# Cytochrome c oxidase assembly factor 4 homolog, mitochondrial (COA4) in Homo sapiens (entries 1 to 188 of 377)

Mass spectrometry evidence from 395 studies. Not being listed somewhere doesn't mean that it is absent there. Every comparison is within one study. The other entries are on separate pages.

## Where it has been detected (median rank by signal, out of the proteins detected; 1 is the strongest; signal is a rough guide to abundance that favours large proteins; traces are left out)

- SK-N-BE(2)-C cells  #520 of 4700 (1 study)
- pluripotent stem cells  #580 of 5600 (1 study)
- SK-MEL-28 cells  #1100 of 11000 (1 study)
- LP-1 cells  #1000 of 8100 (1 study)
- OPM-2 cells  #1100 of 8100 (1 study)
- BE(2)-C cells  #750 of 3500 (1 study)
- HMC3 cells  #1200 of 8100 (2 studies)
- Flp-In 293 cells  #1300 of 7700 (1 study)
- PEO1 cells  #1300 of 6300 (1 study)
- MCF7-TR cells  #580 of 1300 (1 study)
- leukemic stem/progenitor cells  #1500 of 7800 (1 study)
- mobilized peripheral blood CD34+ cells  #1500 of 8300 (1 study)
- HEK293 Flp-In cells  #1600 of 8400 (1 study)
- PSN1 cells  #1600 of 8900 (1 study)
- BT40 cells  #1200 of 4600 (1 study)
- HEK293T cells (Homo sapiens with Severe acute respiratory syndrome coronavirus 2)  #1300 of 5200 (1 study)
- OVCAR-3 cells  #1600 of 7300 (3 studies, 720 to 4600)
- A2780 cells  #1500 of 6100 (4 studies, 1200 to 2100)
- bone marrow plasma cells  #1200 of 3900 (1 study)
- prostate cancer cells  #1300 of 4500 (2 studies, 430 to 2200)
- SK-OV-3 cells  #1300 of 3900 (3 studies, 370 to 2600)
- myotubes  #1000 of 2500 (1 study)
- left ventricle myocardium  #1100 of 2800 (1 study)
- mammary xenograft tumor (Homo sapiens with Mus musculus)  #1900 of 8100 (1 study)
- colorectal cancer organoid cells  #1200 of 3000 (1 study)
- Panc-1 cells  #1700 of 6200 (6 studies, 820 to 2500)
- MEG-01 cells  #1900 of 7400 (1 study)
- EA.hy926 cells  #2000 of 7900 (2 studies, 1300 to 2700)
- Kasumi-1 cells  #1500 of 4500 (3 studies, 1400 to 2500)
- SUIT-2 cells  #1200 of 2500 (1 study)
- OVSAHO cells  #1700 of 5000 (1 study)
- QH cells  #1400 of 3500 (1 study)
- A1847 cells  #1600 of 4400 (1 study)
- OE33 cells  #1500 of 3700 (1 study)
- PANC-1 and stellate cell co-culture  #1200 of 2200 (1 study)
- Caco-2 cells  #1800 of 5500 (2 studies, 1300 to 2400)
- endometrium  #1600 of 4000 (1 study)
- acute myeloid leukemia cells  #1600 of 4300 (1 study)
- lung endothelial cells  #2300 of 8500 (1 study)
- NIH:OVCAR-3 cells  #1800 of 4900 (1 study)
- left ventricle  #1800 of 5000 (3 studies, 1200 to 2100)
- SK-N-BE(2) cells  #2100 of 6600 (2 studies, 1200 to 3000)
- jejunal enterocytes  #2000 of 6200 (1 study)
- pancreatic cancer cell lines  #1500 of 3500 (1 study)
- glioblastoma primary cells  #1500 of 3200 (1 study)
- LNCaP cells  #1500 of 3400 (3 studies, 840 to 2100)
- HEK293 cells  #2200 of 6900 (20 studies, middle half 1700 to 3600)
- K562 cells  #2200 of 7100 (9 studies, middle half 1700 to 3100)
- ES-2 cells  #1800 of 4800 (1 study)
- brain endothelial cells  #2500 of 8500 (1 study)
- skeletal muscle  #1500 of 3000 (2 studies, 1300 to 1700)
- kidney endothelial cells  #2500 of 8500 (1 study)
- RCC4 cells  #2200 of 6300 (1 study)
- iPSC-derived cardiomyocytes  #2200 of 6500 (3 studies, 2200 to 3100)
- aortic endothelial cells  #2500 of 8600 (1 study)
- HEK293T cells  #2000 of 5400 (22 studies, middle half 1700 to 2300)
- ME-1 cells  #2100 of 5800 (1 study)
- heart  #1500 of 3100 (2 studies, 920 to 2200)
- NBL-S cells  #1700 of 3900 (1 study)
- colon organoids  #2400 of 7500 (1 study)
- MV4-11 cells  #2300 of 6700 (4 studies, 1700 to 3000)
- colon cancer cells  #2200 of 6100 (1 study)
- HUVEC-CS cells  #2100 of 5900 (1 study)
- CD4+ T cells  #2500 of 7700 (2 studies, 1800 to 3100)
- SCC-25 cells  #1600 of 3300 (1 study)
- ovarian tumor  #2600 of 8100 (2 studies, 1700 to 3500)
- left atrium  #2100 of 5300 (1 study)
- MelJuSo cells  #2400 of 6700 (1 study)
- kidney  #1400 of 2400 (2 studies, 1200 to 1600)
- JJN-3 cells  #2700 of 8400 (1 study)
- right atrium  #2100 of 5200 (2 studies, 1900 to 2300)
- iPSC-derived macrophages  #2800 of 9100 (1 study)
- skeletal muscle fibers  #1600 of 2800 (2 studies, 1400 to 1700)
- SW1463 cells  #2700 of 8600 (1 study)
- RH36 cells  #1900 of 4300 (1 study)
- SW620 cells  #1700 of 3000 (2 studies, 1500 to 1800)
- T-47D cells  #1800 of 3600 (3 studies, 1400 to 3800)
- pancreatic cancer cells  #2400 of 6300 (1 study)
- HPAF-II cells  #1600 of 2700 (3 studies, 1000 to 2700)
- SiHa cells (Homo sapiens with Human papillomavirus type 16)  #1900 of 3900 (1 study)
- cardiac endothelial cells  #2800 of 8400 (1 study)
- PC-3 cells  #2700 of 7500 (3 studies, 2500 to 3600)
- NLF cells  #1900 of 3600 (1 study)
- MIA PaCa-2 cells  #2300 of 5600 (6 studies, 1400 to 2900)
- CaOV3 cells  #2200 of 5000 (1 study)
- lymphoma cell lines  #3000 of 9100 (1 study)
- BEAS-2B cells  #1600 of 2500 (1 study)
- HAP1 cells  #2800 of 7600 (3 studies, 2300 to 2900)
- jejunal enteroids  #2600 of 6700 (1 study)
- blood outgrowth endothelial cells  #2900 of 8300 (1 study)
- IGROV1 cells  #2300 of 5200 (1 study)
- BeWo b30 cells  #1800 of 3300 (1 study)
- mesenchymal stem cells  #2800 of 7500 (1 study)
- intestine  #1500 of 2200 (1 study)
- HMy2.C1R cells  #2900 of 7700 (1 study)
- liver  #2500 of 5900 (4 studies, 1100 to 3300)
- colorectal tumor  #3000 of 8000 (2 studies, 2600 to 3300)
- liver endothelial cells  #3000 of 8400 (1 study)
- OV231 cells  #2800 of 7200 (1 study)
- MM.1S cells  #2600 of 5900 (5 studies, 960 to 4500)
- OCI-AML2 cells  #2600 of 6100 (1 study)
- Jurkat cells  #2700 of 6500 (8 studies, middle half 2100 to 3300)
- iPSC-derived midbrain dopaminergic neurons  #2800 of 6800 (2 studies, 2400 to 3200)
- H9 embryonic stem cells  #2300 of 4600 (1 study)
- Mono-Mac-6 cells  #2600 of 6000 (1 study)
- KG-1a cells  #2600 of 6000 (1 study)
- HCT116 cells  #2600 of 5900 (16 studies, middle half 1800 to 3700)
- adipocytes  #1900 of 3000 (1 study)
- kidney tubulointerstitium  #2800 of 6800 (1 study)
- neuroblastoma cells  #1800 of 2700 (2 studies, 950 to 2600)
- QBI-293 cells  #2900 of 7000 (1 study)
- AsPC-1 cells  #1700 of 2500 (1 study)
- peripheral blood leukocytes  #2200 of 4100 (1 study)
- EBC-1 cells  #2500 of 5000 (2 studies, 1300 to 3700)
- RPMI-8226 cells  #2800 of 6200 (2 studies, 2700 to 2800)
- lung microvascular endothelial cells  #2400 of 4600 (1 study)
- MDA-MB-231 cells  #2200 of 3900 (12 studies, middle half 1800 to 4300)
- SF188 cells  #1900 of 2800 (1 study)
- RKO cells  #2700 of 5800 (2 studies, 1900 to 3500)
- 293T cells  #2000 of 3200 (1 study)
- double-positive cells  #2700 of 5800 (1 study)
- MFM223 and MDA-MB-231 cells  #3000 of 6900 (1 study)
- Ramos cells  #2700 of 5500 (4 studies, 110 to 3900)
- KMS-34 cells  #2400 of 4700 (1 study)
- iPSC-derived neurons  #2800 of 6300 (2 studies, 1600 to 4100)
- interventricular septum  #2700 of 5400 (1 study)
- HSMM-C3 cells  #2300 of 4100 (1 study)
- NT2 cells  #2800 of 6100 (2 studies, 640 to 5000)
- soleus muscle  #2800 of 5800 (1 study)
- A375 cells  #2900 of 6300 (4 studies, 1000 to 3700)
- SKM-1 cells  #2800 of 6000 (1 study)
- Huh7 xenograft tumor (Homo sapiens with Mus musculus)  #2400 of 4400 (1 study)
- renal proximal tubular epithelial cells  #3200 of 7500 (1 study)
- SIG-M5 cells  #2800 of 5800 (1 study)
- SK-N-SH cells  #2100 of 3300 (1 study)
- HepG2 cells  #3100 of 7200 (9 studies, middle half 2900 to 3800)
- HEL cells  #2700 of 5500 (1 study)
- RC-K8 cells  #3300 of 7800 (1 study)
- renal proximal tubular epithelial cells (Homo sapiens with BK polyomavirus)  #3200 of 7500 (1 study)
- HSC-6 cells  #2100 of 3200 (1 study)
- DLD-1 cells  #2400 of 4200 (6 studies, 1600 to 3500)
- skeletal muscle myotubes  #2200 of 3600 (1 study)
- HT-29 cells  #3600 of 9100 (3 studies, 2200 to 5500)
- MD55A3 cells  #3300 of 7700 (1 study)
- cholangiocytes  #3300 of 7500 (1 study)
- NB4 cells  #2900 of 6000 (1 study)
- A549 cells (Homo sapiens with Simian adenovirus Y25 with Severe acute respiratory syndrome coronavirus 2)  #3000 of 6400 (1 study)
- jejunal mucosa  #3100 of 6400 (1 study)
- MCF-7 cells  #2600 of 4600 (12 studies, middle half 2200 to 2900)
- CuFi-5 cells  #2300 of 3700 (1 study)
- Caco-2 cells (Homo sapiens with Severe acute respiratory syndrome coronavirus 2)  #2700 of 4900 (1 study)
- MM6 cells  #3000 of 5900 (1 study)
- hepatocytes  #2700 of 4800 (2 studies, 1700 to 3600)
- gastric cancer cell lines  #3400 of 7500 (1 study)
- NCI-H929 cells  #3600 of 8500 (1 study)
- OMM2.3 cells  #2200 of 3300 (1 study)
- A549-ACE2 cells (Homo sapiens with Severe acute respiratory syndrome-related coronavirus)  #3000 of 5700 (1 study)
- OCI-AML5 cells  #3000 of 5900 (1 study)
- RPE1 cells  #2400 of 3700 (2 studies, 1800 to 3000)
- glioblastoma cells  #2400 of 3600 (1 study)
- granulosa cells  #3000 of 5700 (1 study)
- umbilical vein endothelial cells  #3100 of 5900 (2 studies, 2700 to 3400)
- MOLT-4 cells  #2800 of 5000 (1 study)
- SH-SY5Y cells  #3400 of 7300 (10 studies, middle half 3200 to 4000)
- kidney cortex  #3200 of 6200 (1 study)
- H460 cells  #3300 of 6500 (1 study)
- neural progenitor cells  #3300 of 6500 (2 studies, 1800 to 4800)
- A549 cells  #3200 of 6300 (8 studies, middle half 1800 to 3800)
- endothelial colony forming cells  #3700 of 8300 (1 study)
- neurons  #3100 of 5800 (1 study)
- MRC-5 cells  #2400 of 3500 (1 study)
- TEX cells  #3400 of 6800 (1 study)
- OCI-AML3 cells  #3200 of 6000 (1 study)
- SD-1 cells  #3100 of 5700 (1 study)
- 143B cells  #2800 of 4500 (1 study)
- SK-MEL-239 cells  #2900 of 4700 (1 study)
- NB1 cells  #3800 of 8300 (2 studies, 3400 to 4300)
- CD34+ hematopoietic stem/progenitor cells  #3500 of 7000 (1 study)
- DKFZ-BT40 cells  #3200 of 5600 (1 study)
- induced pluripotent stem cells  #3800 of 7900 (8 studies, middle half 2500 to 4800)
- A549-ACE2 cells (Homo sapiens with Severe acute respiratory syndrome coronavirus 2)  #3100 of 5400 (2 studies, 2900 to 3300)
- A549-ACE2 cells  #3100 of 5400 (2 studies, 3000 to 3300)
- MCF10A cells  #3700 of 7400 (3 studies, 1500 to 5100)
- lentoid bodies  #4100 of 8700 (1 study)
- U937 cells  #3200 of 5400 (4 studies, 2900 to 3600)
- low-grade serous ovarian carcinoma cell lines  #3200 of 5500 (1 study)
- 1BR3-hTERT cells  #3800 of 7400 (1 study)
- BJ-5ta cells  #3500 of 6400 (1 study)